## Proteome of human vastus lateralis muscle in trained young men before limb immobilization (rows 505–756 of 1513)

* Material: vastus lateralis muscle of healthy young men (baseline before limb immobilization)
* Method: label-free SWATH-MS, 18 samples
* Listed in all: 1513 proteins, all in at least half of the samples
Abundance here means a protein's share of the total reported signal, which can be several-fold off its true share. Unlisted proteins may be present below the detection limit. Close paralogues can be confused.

T-complex protein 1 subunit delta (CCT4): 47 ppm; Asporin (ASPN): 47 ppm; Mitochondrial import receptor subunit TOM70 (TOMM70): 47 ppm; Leukocyte elastase inhibitor (SERPINB1): 47 ppm; MICOS complex subunit MIC27 (APOOL): 47 ppm; T-complex protein 1 subunit gamma (CCT3): 47 ppm; Protein kinase C and casein kinase substrate in neurons protein 3 (PACSIN3): 47 ppm; Proteasome subunit alpha type-3 (PSMA3): 47 ppm; PRA1 family protein 3 (ARL6IP5): 47 ppm; Sodium channel protein type 4 subunit alpha (SCN4A): 47 ppm; Laminin subunit beta-1 (LAMB1): 46 ppm; Alpha-1-acid glycoprotein 1 (ORM1): 46 ppm; Cystatin-B (CSTB): 46 ppm; Tenascin-X (TNXB): 46 ppm.
Nidogen-1 (NID1): 46 ppm; Transgelin (TAGLN): 45 ppm; Superoxide dismutase [Mn], mitochondrial (SOD2): 45 ppm; Large ribosomal subunit protein uL30 (RPL7): 45 ppm; Sorting nexin-9 (SNX9): 45 ppm; Mannose-6-phosphate isomerase (MPI): 45 ppm; CAP-Gly domain-containing linker protein 1 (CLIP1): 45 ppm; Ubiquinone biosynthesis protein COQ9, mitochondrial (COQ9): 45 ppm; Cytosol aminopeptidase (LAP3): 45 ppm; Mitochondrial inner membrane m-AAA protease component AFG3L2 (AFG3L2): 45 ppm; Glutamate dehydrogenase 1, mitochondrial (GLUD1): 45 ppm; Ras-related protein Rab-15 (RAB15): 45 ppm; Kinesin-1 heavy chain (KIF5B): 44 ppm; ATP synthase subunit g 2, mitochondrial (ATP5MGL): 44 ppm.
NADP-dependent malic enzyme (ME1): 44 ppm; T-complex protein 1 subunit epsilon (CCT5): 44 ppm; Aminoacylase-1 (ACY1): 43 ppm; Proteasome subunit beta type-1 (PSMB1): 43 ppm; NSFL1 cofactor p47 (NSFL1C): 43 ppm; T-complex protein 1 subunit zeta (CCT6A): 43 ppm; D-glutamate cyclase, mitochondrial (DGLUCY): 43 ppm; Basigin (BSG): 43 ppm; Heat shock 70 kDa protein 4 (HSPA4): 43 ppm; Guanidinoacetate N-methyltransferase (GAMT): 42 ppm; Lamin-B2 (LMNB2): 42 ppm; Unconventional myosin-XVIIIa (MYO18A): 42 ppm; Dynamin-1-like protein (DNM1L): 42 ppm; 1,4-alpha-glucan-branching enzyme (GBE1): 42 ppm.
Calpain small subunit 1 (CAPNS1): 42 ppm; Myosin regulatory light polypeptide 9 (MYL9): 42 ppm; Eukaryotic translation initiation factor 5A-2 (EIF5A2): 42 ppm; Eukaryotic translation initiation factor 4 gamma 1 (EIF4G1): 41 ppm; NADH dehydrogenase [ubiquinone] 1 alpha subcomplex subunit 12 (NDUFA12): 41 ppm; Mitogen-activated protein kinase kinase kinase 20 (MAP3K20): 41 ppm; Ubiquitin carboxyl-terminal hydrolase 14 (USP14): 41 ppm; Clustered mitochondria protein homolog (CLUH): 41 ppm; Erlin-2 (ERLIN2): 41 ppm; Eukaryotic translation initiation factor 3 subunit B (EIF3B): 41 ppm; NADH dehydrogenase [ubiquinone] iron-sulfur protein 5 (NDUFS5): 41 ppm; Nesprin-2 (SYNE2): 41 ppm; Cathepsin D (CTSD): 41 ppm; 3-hydroxyacyl-CoA dehydrogenase type-2 (HSD17B10): 40 ppm.
Calumenin (CALU): 40 ppm; Endoplasmin (HSP90B1): 40 ppm; NADPH-dependent 3-demethoxyubiquinone 3-hydroxylase, mitochondrial (COQ7): 40 ppm; Putative protein FAM10A4 (ST13P4): 40 ppm; Serine/threonine-protein kinase PAK 1 (PAK1): 40 ppm; 14 kDa phosphohistidine phosphatase (PHPT1): 40 ppm; Transgelin-2 (TAGLN2): 40 ppm; 2-methoxy-6-polyprenyl-1,4-benzoquinol methylase, mitochondrial (COQ5): 40 ppm; Tropomodulin-1 (TMOD1): 40 ppm; Apolipoprotein A-II (APOA2): 40 ppm; Histone H3.2 (H3C15): 40 ppm; Small ribosomal subunit protein RACK1 (RACK1): 40 ppm; Proteasome subunit alpha type-4 (PSMA4): 40 ppm; Nidogen-2 (NID2): 39 ppm.
Glutathione S-transferase LANCL1 (LANCL1): 39 ppm; Proteasome activator complex subunit 1 (PSME1): 39 ppm; GTP-binding nuclear protein Ran (RAN): 39 ppm; Calpain-2 catalytic subunit (CAPN2): 39 ppm; Target of Myb1 membrane trafficking protein (TOM1): 39 ppm; Xin actin-binding repeat-containing protein 2 (XIRP2): 39 ppm; Calreticulin (CALR): 38 ppm; Dihydropyrimidinase-related protein 3 (DPYSL3): 38 ppm; Pre-B-cell leukemia transcription factor-interacting protein 1 (PBXIP1): 38 ppm; Endonuclease domain-containing 1 protein (ENDOD1): 38 ppm; 26S proteasome regulatory subunit 7 (PSMC2): 38 ppm; Serine beta-lactamase-like protein LACTB, mitochondrial (LACTB): 38 ppm; Ankyrin-1 (ANK1): 37 ppm; Y-box-binding protein 3 (YBX3): 37 ppm.
Small ribosomal subunit protein uS2 (RPSA): 37 ppm; Glyoxylate reductase/hydroxypyruvate reductase (GRHPR): 37 ppm; Histone H1.0 (H1-0): 37 ppm; Ubiquitin-conjugating enzyme E2 variant 1 (UBE2V1): 37 ppm; Dual specificity mitogen-activated protein kinase kinase 6 (MAP2K6): 37 ppm; Prosaposin (PSAP): 37 ppm; Cullin-5 (CUL5): 37 ppm; Proteasome subunit alpha type-1 (PSMA1): 37 ppm; Ras-related protein Rab-10 (RAB10): 37 ppm; Myosin-3 (MYH3): 37 ppm; 14-3-3 protein beta/alpha (YWHAB): 37 ppm; Annexin A11 (ANXA11): 37 ppm; Mitochondrial import inner membrane translocase subunit Tim13 (TIMM13): 36 ppm; Ubiquitin carboxyl-terminal hydrolase 5 (USP5): 36 ppm.
Acyl-coenzyme A thioesterase 9, mitochondrial (ACOT9): 36 ppm; Cytochrome b-c1 complex subunit 8 (UQCRQ): 36 ppm; Sarcolemmal membrane-associated protein (SLMAP): 36 ppm; Putative annexin A2-like protein (ANXA2P2): 36 ppm; Nestin (NES): 35 ppm; Triadin (TRDN): 35 ppm; E3 ubiquitin-protein ligase RNF123 (RNF123): 35 ppm; Voltage-dependent L-type calcium channel subunit beta-1 (CACNB1): 35 ppm; Carnitine O-palmitoyltransferase 2, mitochondrial (CPT2): 35 ppm; Heat shock protein beta-8 (HSPB8): 35 ppm; Proteasome subunit alpha type-7 (PSMA7): 35 ppm; Antithrombin-III (SERPINC1): 35 ppm; Proteasome subunit alpha type-5 (PSMA5): 34 ppm; Heterogeneous nuclear ribonucleoproteins A2/B1 (HNRNPA2B1): 34 ppm.
DnaJ homolog subfamily A member 2 (DNAJA2): 34 ppm; Fatty acid-binding protein, adipocyte (FABP4): 34 ppm; Voltage-dependent L-type calcium channel subunit alpha-1S (CACNA1S): 34 ppm; Ubiquitin carboxyl-terminal hydrolase isozyme L1 (UCHL1): 34 ppm; Protein phosphatase 1F (PPM1F): 34 ppm; NADH dehydrogenase [ubiquinone] 1 alpha subcomplex subunit 11 (NDUFA11): 34 ppm; Prostaglandin E synthase 2 (PTGES2): 34 ppm; RNA-splicing ligase RtcB homolog (RTCB): 34 ppm; NADH dehydrogenase [ubiquinone] 1 alpha subcomplex subunit 7 (NDUFA7): 34 ppm; Protein S100-A6 (S100A6): 34 ppm; Importin subunit alpha-3 (KPNA4): 34 ppm; Alpha-1-acid glycoprotein 2 (ORM2): 34 ppm; Endophilin-B2 (SH3GLB2): 34 ppm; Cytoplasmic aconitate hydratase (ACO1): 33 ppm.
UV excision repair protein RAD23 homolog A (RAD23A): 33 ppm; Calnexin (CANX): 33 ppm; Twinfilin-2 (TWF2): 33 ppm; Vesicle-associated membrane protein-associated protein A (VAPA): 33 ppm; Aldehyde dehydrogenase X, mitochondrial (ALDH1B1): 33 ppm; Alcohol dehydrogenase 1C (ADH1C): 33 ppm; Small ribosomal subunit protein uS4 (RPS9): 33 ppm; Eukaryotic translation initiation factor 4H (EIF4H): 33 ppm; 1-phosphatidylinositol 4,5-bisphosphate phosphodiesterase delta-4 (PLCD4): 32 ppm; Cytochrome b-c1 complex subunit 6, mitochondrial (UQCRH): 32 ppm; Caveolae-associated protein 4 (CAVIN4): 32 ppm; Delta-sarcoglycan (SGCD): 32 ppm; Alpha-actinin-1 (ACTN1): 32 ppm; 26S proteasome non-ATPase regulatory subunit 12 (PSMD12): 32 ppm.
Retinol-binding protein 4 (RBP4): 32 ppm; Collagen alpha-1(XIV) chain (COL14A1): 32 ppm; Eukaryotic translation initiation factor 2 subunit 1 (EIF2S1): 32 ppm; Receptor expression-enhancing protein 5 (REEP5): 32 ppm; Acyl-coenzyme A thioesterase 13 (ACOT13): 32 ppm; Programmed cell death 6-interacting protein (PDCD6IP): 32 ppm; Serine/threonine-protein phosphatase 2A catalytic subunit alpha isoform (PPP2CA): 31 ppm; Junctional sarcoplasmic reticulum protein 1 (JSRP1): 31 ppm; Dihydropyrimidinase-related protein 2 (DPYSL2): 31 ppm; ATP-dependent RNA helicase DDX1 (DDX1): 31 ppm; Heat shock protein 75 kDa, mitochondrial (TRAP1): 31 ppm; Lysine--tRNA ligase (KARS1): 31 ppm; Glyoxalase domain-containing protein 4 (GLOD4): 31 ppm; Small ribosomal subunit protein uS5 (RPS2): 31 ppm.
Isopentenyl-diphosphate delta-isomerase 2 (IDI2): 31 ppm; Musculoskeletal embryonic nuclear protein 1 (MUSTN1): 31 ppm; Acyl-coenzyme A thioesterase 2, mitochondrial (ACOT2): 31 ppm; NAD(P)H-hydrate epimerase (NAXE): 30 ppm; NADH dehydrogenase [ubiquinone] 1 beta subcomplex subunit 1 (NDUFB1): 30 ppm; 26S proteasome regulatory subunit 10B (PSMC6): 30 ppm; Transaldolase (TALDO1): 30 ppm; eIF5-mimic protein 1 (BZW2): 30 ppm; Ras-related C3 botulinum toxin substrate 1 (RAC1): 30 ppm; Isocitrate dehydrogenase [NADP] cytoplasmic (IDH1): 30 ppm; V-type proton ATPase subunit B, brain isoform (ATP6V1B2): 30 ppm; Protein-glutamine gamma-glutamyltransferase 2 (TGM2): 30 ppm; Ferritin heavy chain (FTH1): 30 ppm; Cullin-4A (CUL4A): 30 ppm.
26S proteasome non-ATPase regulatory subunit 13 (PSMD13): 30 ppm; Large ribosomal subunit protein uL10 (RPLP0): 30 ppm; Acyl-protein thioesterase 1 (LYPLA1): 29 ppm; Proline-rich protein 33 (PRR33): 29 ppm; Coronin-6 (CORO6): 29 ppm; 26S proteasome non-ATPase regulatory subunit 2 (PSMD2): 29 ppm; Probable D-lactate dehydrogenase, mitochondrial (LDHD): 29 ppm; Platelet glycoprotein 4 (CD36): 29 ppm; Mitochondrial pyruvate carrier 2 (MPC2): 29 ppm; Dynactin subunit 2 (DCTN2): 29 ppm; T-complex protein 1 subunit eta (CCT7): 28 ppm; Lon protease homolog, mitochondrial (LONP1): 28 ppm; Complement C4-B (C4B): 28 ppm; Tubulin alpha-1B chain (TUBA1B): 28 ppm.
Cullin-associated NEDD8-dissociated protein 1 (CAND1): 28 ppm; L-2-hydroxyglutarate dehydrogenase, mitochondrial (L2HGDH): 28 ppm; Short/branched chain specific acyl-CoA dehydrogenase, mitochondrial (ACADSB): 28 ppm; Aflatoxin B1 aldehyde reductase member 2 (AKR7A2): 28 ppm; Nexilin (NEXN): 28 ppm; Nucleophosmin (NPM1): 27 ppm; Heterogeneous nuclear ribonucleoprotein M (HNRNPM): 27 ppm; POTE ankyrin domain family member I (POTEI): 27 ppm; DNA-dependent protein kinase catalytic subunit (PRKDC): 27 ppm; Ras-related protein Rab-7a (RAB7A): 27 ppm; Microtubule-associated protein tau (MAPT): 27 ppm; Glutathione peroxidase 1 (GPX1): 27 ppm; High mobility group protein B1 (HMGB1): 27 ppm; Inositol monophosphatase 2 (IMPA2): 27 ppm.
Inter-alpha-trypsin inhibitor heavy chain H4 (ITIH4): 27 ppm; Alpha-1-syntrophin (SNTA1): 27 ppm; Heterogeneous nuclear ribonucleoprotein D0 (HNRNPD): 27 ppm; Large ribosomal subunit protein eL8 (RPL7A): 26 ppm; Proteasome subunit alpha type-2 (PSMA2): 26 ppm; Phosphatidylcholine transfer protein (PCTP): 26 ppm; Immunoglobulin-like and fibronectin type III domain-containing protein 1 (IGFN1): 26 ppm; COP9 signalosome complex subunit 1 (GPS1): 26 ppm; Myosin-14 (MYH14): 26 ppm; Ferrochelatase, mitochondrial (FECH): 26 ppm; Caveolin-1 (CAV1): 26 ppm; Protein CutA (CUTA): 25 ppm; NHL repeat-containing protein 2 (NHLRC2): 25 ppm; Isocitrate dehydrogenase [NAD] subunit beta, mitochondrial (IDH3B): 25 ppm.
Cytosolic 5'-nucleotidase 1A (NT5C1A): 25 ppm; Complement factor H (CFH): 25 ppm; Keratin, type II cytoskeletal 1 (KRT1): 25 ppm; 26S proteasome non-ATPase regulatory subunit 1 (PSMD1): 25 ppm; Nicotinamide phosphoribosyltransferase (NAMPT): 25 ppm; Polyadenylate-binding protein 4 (PABPC4): 25 ppm; Nuclear transport factor 2 (NUTF2): 25 ppm; Alpha-2-HS-glycoprotein (AHSG): 25 ppm; Peptidyl-prolyl cis-trans isomerase FKBP1A (FKBP1A): 25 ppm; Caveolae-associated protein 2 (CAVIN2): 25 ppm; Cytosolic phospholipase A2 gamma (PLA2G4C): 25 ppm; NLR family member X1 (NLRX1): 25 ppm; 5'-AMP-activated protein kinase subunit gamma-1 (PRKAG1): 25 ppm; Cytochrome c oxidase subunit 7A2, mitochondrial (COX7A2): 25 ppm.
Glycerol-3-phosphate phosphatase (PGP): 24 ppm; 26S proteasome non-ATPase regulatory subunit 14 (PSMD14): 24 ppm; Ribosyldihydronicotinamide dehydrogenase [quinone] (NQO2): 24 ppm; Putative ribosomal protein uL10-like (RPLP0P6): 24 ppm; Heterogeneous nuclear ribonucleoprotein D-like (HNRNPDL): 24 ppm; Dolichyl-diphosphooligosaccharide--protein glycosyltransferase subunit 2 (RPN2): 24 ppm; COP9 signalosome complex subunit 2 (COPS2): 24 ppm; Small ribosomal subunit protein eS6 (RPS6): 24 ppm; Phosphoglycerate mutase 1 (PGAM1): 24 ppm; Large ribosomal subunit protein eL13 (RPL13): 24 ppm; Alpha-soluble NSF attachment protein (NAPA): 24 ppm; Dolichyl-diphosphooligosaccharide--protein glycosyltransferase subunit 1 (RPN1): 24 ppm; ATP-dependent RNA helicase DDX19B (DDX19B): 24 ppm; Proteasome adapter and scaffold protein ECM29 (ECPAS): 24 ppm.
Glutathione S-transferase kappa 1 (GSTK1): 24 ppm; Actin-related protein 2 (ACTR2): 24 ppm; Calcium/calmodulin-dependent protein kinase type II subunit delta (CAMK2D): 24 ppm; Prostaglandin reductase 2 (PTGR2): 24 ppm; Ceruloplasmin (CP): 24 ppm; Proteasome subunit beta type-4 (PSMB4): 24 ppm; Hydroxyacid-oxoacid transhydrogenase, mitochondrial (ADHFE1): 24 ppm; Mitochondrial carrier homolog 2 (MTCH2): 24 ppm; Large ribosomal subunit protein uL11 (RPL12): 24 ppm; Heme-binding protein 2 (HEBP2): 24 ppm; D-beta-hydroxybutyrate dehydrogenase, mitochondrial (BDH1): 24 ppm; Stromal interaction molecule 1 (STIM1): 23 ppm; Elongin-C (ELOC): 23 ppm; Aldehyde dehydrogenase family 3 member A2 (ALDH3A2): 23 ppm.